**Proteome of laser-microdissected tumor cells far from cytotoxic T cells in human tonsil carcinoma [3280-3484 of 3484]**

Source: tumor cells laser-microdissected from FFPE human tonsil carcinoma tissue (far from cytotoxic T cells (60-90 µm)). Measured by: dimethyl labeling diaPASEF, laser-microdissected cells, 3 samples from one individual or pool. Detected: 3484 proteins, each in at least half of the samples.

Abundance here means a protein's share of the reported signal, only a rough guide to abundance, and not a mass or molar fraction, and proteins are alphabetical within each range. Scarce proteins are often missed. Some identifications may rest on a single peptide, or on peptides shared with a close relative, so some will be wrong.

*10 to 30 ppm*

| gene | name |
| --- | --- |
| A4GALT | Lactosylceramide 4-alpha-galactosyltransferase |
| ABL2 | Tyrosine-protein kinase ABL2 |
| ANKLE2 | Ankyrin repeat and LEM domain-containing protein 2 |
| ANKMY2 | Ankyrin repeat and MYND domain-containing protein 2 |
| ANP32E | Acidic leucine-rich nuclear phosphoprotein 32 family member E |
| APOBR | Apolipoprotein B receptor |
| APOL1 | Apolipoprotein L1 |
| ASRGL1 | Isoaspartyl peptidase/L-asparaginase |
| ATL2 | Atlastin-2 |
| AUP1 | Lipid droplet-regulating VLDL assembly factor AUP1 |
| BCL2L1 | Bcl-2-like protein 1 |
| BST2 | Bone marrow stromal antigen 2 |
| BUD31 | Protein BUD31 homolog |
| C1QB | Complement C1q subcomponent subunit B |
| C8B | Complement component C8 beta chain |
| CASP1 | Caspase-1 |
| CCDC134 | Coiled-coil domain-containing protein 134 |
| CCDC22 | Coiled-coil domain-containing protein 22 |
| CCNY | Cyclin-Y |
| CDK4 | Cyclin-dependent kinase 4 |
| CEACAM1 | Cell adhesion molecule CEACAM1 |
| CENPC | Centromere protein C |
| CENPK | Centromere protein K |
| CEP250 | Centrosome-associated protein CEP250 |
| CEP44 | Centrosomal protein of 44 kDa |
| CEPT1 | Choline/ethanolaminephosphotransferase 1 |
| CETN2 | Centrin-2 |
| CHMP3 | Charged multivesicular body protein 3 |
| CHUK | Inhibitor of nuclear factor kappa-B kinase subunit alpha |
| CIT | Citron Rho-interacting kinase |
| CLASP1 | CLIP-associating protein 1 |
| CLEC3B | Tetranectin |
| CNOT7 | CCR4-NOT transcription complex subunit 7 |
| CSNK1A1 | Casein kinase I isoform alpha |
| CXXC1 | CXXC-type zinc finger protein 1 |
| DGCR8 | Microprocessor complex subunit DGCR8 |
| DOCK5 | Dedicator of cytokinesis protein 5 |
| DOCK7 | Dedicator of cytokinesis protein 7 |
| DPF2 | Zinc finger protein ubi-d4 |
| DUS3L | tRNA-dihydrouridine(47) synthase [NAD(P)(+)]-like |
| DUSP9 | Dual specificity protein phosphatase 9 |
| ELP2 | Elongator complex protein 2 |
| ENPP2 | Autotaxin |
| EPHA2 | Ephrin type-A receptor 2 |
| FAHD2A | Oxaloacetate tautomerase FAHD2A, mitochondrial |
| FASTKD2 | FAST kinase domain-containing protein 2, mitochondrial |
| FBXO4 | F-box only protein 4 |
| FHIP2A | FHF complex subunit HOOK interacting protein 2A |
| GALNT1 | Polypeptide N-acetylgalactosaminyltransferase 1 |
| GDPGP1 | GDP-D-glucose phosphorylase 1 |
| GGPS1 | Geranylgeranyl pyrophosphate synthase |
| GM2A | Ganglioside GM2 activator |
| GPALPP1 | GPALPP motifs-containing protein 1 |
| GTF2E1 | General transcription factor IIE subunit 1 |
| GUCY1B1 | Guanylate cyclase soluble subunit beta-1 |
| HAGH | Hydroxyacylglutathione hydrolase, mitochondrial |
| HEATR1 | HEAT repeat-containing protein 1 |
| HNRNPCL3/HNRNPCL1/HNRNPCL4 | Heterogeneous nuclear ribonucleoprotein C-like 3 |
| HSD17B8 | (3R)-3-hydroxyacyl-CoA dehydrogenase |
| HTRA1 | Serine protease HTRA1 |
| HTT | Huntingtin |
| IKBKB | Inhibitor of nuclear factor kappa-B kinase subunit beta |
| IL4I1 | L-amino-acid oxidase |
| IRF9 | Interferon regulatory factor 9 |
| ISLR | Immunoglobulin superfamily containing leucine-rich repeat protein |
| ITPRIPL2 | Inositol 1,4,5-trisphosphate receptor-interacting protein-like 2 |
| JAK1 | Tyrosine-protein kinase JAK1 |
| KEAP1 | Kelch-like ECH-associated protein 1 |
| KIAA1671 | Uncharacterized protein KIAA1671 |
| KIF15 | Kinesin-like protein KIF15 |
| KIF21A | Kinesin-like protein KIF21A |
| KIF3A | Kinesin-like protein KIF3A |
| KLF13 | Krueppel-like factor 13 |
| KLF3 | Krueppel-like factor 3 |
| KPNA4 | Importin subunit alpha-3 |
| KRT35 | Keratin, type I cuticular Ha5 |
| L2HGDH | L-2-hydroxyglutarate dehydrogenase, mitochondrial |
| LEMD2 | LEM domain-containing protein 2 |
| LMBR1L/LMBR1 | Protein LMBR1L |
| LTN1 | E3 ubiquitin-protein ligase listerin |
| LTV1 | Protein LTV1 homolog |
| MANF | Mesencephalic astrocyte-derived neurotrophic factor |
| MAOA | Amine oxidase [flavin-containing] A |
| MCM3AP | Germinal-center associated nuclear protein |
| MFAP1 | Microfibrillar-associated protein 1 |
| MRPL39 | Large ribosomal subunit protein mL39 |
| MTPAP | Poly(A) RNA polymerase, mitochondrial |
| NCBP2 | Nuclear cap-binding protein subunit 2 |
| NDC1 | Nucleoporin NDC1 |
| NECAP1 | Adaptin ear-binding coat-associated protein 1 |
| NFKB1 | Nuclear factor NF-kappa-B p105 subunit |
| NME7 | Nucleoside diphosphate kinase homolog 7 |
| NOL10 | Nucleolar protein 10 |
| NOL7 | U3 small nucleolar RNA-associated protein NOL7 |
| NPAT | Protein NPAT |
| NR2C2 | Nuclear receptor subfamily 2 group C member 2 |
| NR3C1 | Glucocorticoid receptor |
| ODR4 | Protein odr-4 homolog |
| PAPSS2 | Bifunctional 3'-phosphoadenosine 5'-phosphosulfate synthase 2 |
| PDXP | Chronophin |
| PHC3 | Polyhomeotic-like protein 3 |
| PIGO | GPI ethanolamine phosphate transferase 3, catalytic subunit |
| PIK3C2A | Phosphatidylinositol 4-phosphate 3-kinase C2 domain-containing subunit alpha |
| PIP | Prolactin-inducible protein |
| PLEK | Pleckstrin |
| PLEKHA2 | Pleckstrin homology domain-containing family A member 2 |
| PLEKHA5 | Pleckstrin homology domain-containing family A member 5 |
| PPIP5K1 | Inositol hexakisphosphate and diphosphoinositol-pentakisphosphate kinase 1 |
| PPIP5K2 | Inositol hexakisphosphate and diphosphoinositol-pentakisphosphate kinase 2 |
| PRKAA2 | 5'-AMP-activated protein kinase catalytic subunit alpha-2 |
| PRRC2B | Protein PRRC2B |
| PTPN3 | Tyrosine-protein phosphatase non-receptor type 3 |
| PWP2 | Periodic tryptophan protein 2 homolog |
| QDPR | Dihydropteridine reductase |
| QTRT2 | Queuine tRNA-ribosyltransferase accessory subunit 2 |
| RABEP2 | Rab GTPase-binding effector protein 2 |
| RBFOX2/RBFOX1 | RNA binding protein fox-1 homolog 2 |
| RBP1 | Retinol-binding protein 1 |
| RDH11 | Retinol dehydrogenase 11 |
| RICTOR | Rapamycin-insensitive companion of mTOR |
| RMI1 | RecQ-mediated genome instability protein 1 |
| RPAP1 | RNA polymerase II-associated protein 1 |
| RPS6KA4 | Ribosomal protein S6 kinase alpha-4 |
| RPUSD2 | Pseudouridylate synthase RPUSD2 |
| SCYL2 | SCY1-like protein 2 |
| SDE2 | Splicing regulator SDE2 |
| SF3A2 | Splicing factor 3A subunit 2 |
| SFSWAP | Splicing factor, suppressor of white-apricot homolog |
| SFXN2 | Sideroflexin-2 |
| SMG9 | Nonsense-mediated mRNA decay factor SMG9 |
| SNRPD1 | Small nuclear ribonucleoprotein Sm D1 |
| SOAT1 | Sterol O-acyltransferase 1 |
| SRC | Proto-oncogene tyrosine-protein kinase Src |
| SREK1 | Splicing regulatory glutamine/lysine-rich protein 1 |
| STAB1 | Stabilin-1 |
| STAT2 | Signal transducer and activator of transcription 2 |
| STRIP1 | Striatin-interacting protein 1 |
| SUCLG1 | Succinate--CoA ligase [ADP/GDP-forming] subunit alpha, mitochondrial |
| TAF4 | Transcription initiation factor TFIID subunit 4 |
| TAPT1 | Transmembrane anterior posterior transformation protein 1 homolog |
| TFB1M | Dimethyladenosine transferase 1, mitochondrial |
| THUMPD3 | tRNA (guanine(6)-N(2))-methyltransferase THUMP3 |
| TLK2/TLK1 | Serine/threonine-protein kinase tousled-like 2 |
| TMEM214 | Transmembrane protein 214 |
| TOP3A | DNA topoisomerase 3-alpha |
| TOPBP1 | DNA topoisomerase 2-binding protein 1 |
| TP53I11 | Tumor protein p53-inducible protein 11 |
| TTC4 | Tetratricopeptide repeat protein 4 |
| TTC7A | Tetratricopeptide repeat protein 7A |
| TTK | Dual specificity protein kinase TTK |
| UBE4B | Ubiquitin conjugation factor E4 B |
| UHRF2 | E3 ubiquitin-protein ligase UHRF2 |
| UPF2 | Regulator of nonsense transcripts 2 |
| USP28 | Ubiquitin carboxyl-terminal hydrolase 28 |
| UTP25 | U3 small nucleolar RNA-associated protein 25 homolog |
| VEZF1 | Vascular endothelial zinc finger 1 |
| VPS35L | VPS35 endosomal protein-sorting factor-like |
| VPS45 | Vacuolar protein sorting-associated protein 45 |
| VPS51 | Vacuolar protein sorting-associated protein 51 homolog |
| VWF | von Willebrand factor |
| WAPL | Wings apart-like protein homolog |
| WRN | Bifunctional 3'-5' exonuclease/ATP-dependent helicase WRN |
| YJU2 | Splicing factor YJU2 |
| ZC3H7B | Zinc finger CCCH domain-containing protein 7B |
| ZMYM4 | Zinc finger MYM-type protein 4 |
| ZYG11B | Protein zyg-11 homolog B |

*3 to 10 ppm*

| gene | description |
| --- | --- |
| APAF1 | Apoptotic protease-activating factor 1 |
| ASL | Argininosuccinate lyase |
| B3GALT6 | Beta-1,3-galactosyltransferase 6 |
| CCDC61 | Centrosomal protein CCDC61 |
| DBI | Acyl-CoA-binding protein |
| DNAAF5 | Dynein axonemal assembly factor 5 |
| DYNLT1 | Dynein light chain Tctex-type 1 |
| EP300 | Histone acetyltransferase p300 |
| FUOM | Fucose mutarotase |
| GMEB2 | Glucocorticoid modulatory element-binding protein 2 |
| GNPNAT1 | Glucosamine 6-phosphate N-acetyltransferase |
| IGSF3 | Immunoglobulin superfamily member 3 |
| INTS3 | Integrator complex subunit 3 |
| L3HYPDH | Trans-3-hydroxy-L-proline dehydratase |
| LRWD1 | Leucine-rich repeat and WD repeat-containing protein 1 |
| MAN2B2 | Epididymis-specific alpha-mannosidase |
| MTRES1 | Mitochondrial transcription rescue factor 1 |
| NAGLU | Alpha-N-acetylglucosaminidase |
| NFIA | Nuclear factor 1 A-type |
| NUMBL | Numb-like protein |
| OCIAD2 | OCIA domain-containing protein 2 |
| OLFML2A | Olfactomedin-like protein 2A |
| PCID2 | PCI domain-containing protein 2 |
| PLCL2 | Inactive phospholipase C-like protein 2 |
| PLK1 | Serine/threonine-protein kinase PLK1 |
| PPIL1 | Peptidyl-prolyl cis-trans isomerase-like 1 |
| SBF2 | Myotubularin-related protein 13 |
| SCRN3 | Secernin-3 |
| SHBG | Sex hormone-binding globulin |
| SORT1 | Sortilin |
| STK17B | Serine/threonine-protein kinase 17B |
| TDP2 | Tyrosyl-DNA phosphodiesterase 2 |
| TMEM161A | Transmembrane protein 161A |
| VMA12 | Vacuolar ATPase assembly protein VMA12 |
| VPS26C | Vacuolar protein sorting-associated protein 26C |
| YEATS2 | YEATS domain-containing protein 2 |
| ZCRB1 | Zinc finger CCHC-type and RNA-binding motif-containing protein 1 |

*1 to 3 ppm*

| gene | description |
| --- | --- |
| NLRC4 | NLR family CARD domain-containing protein 4 |

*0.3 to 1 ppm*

| gene name | name |
| --- | --- |
| PLD1 | Phospholipase D1 |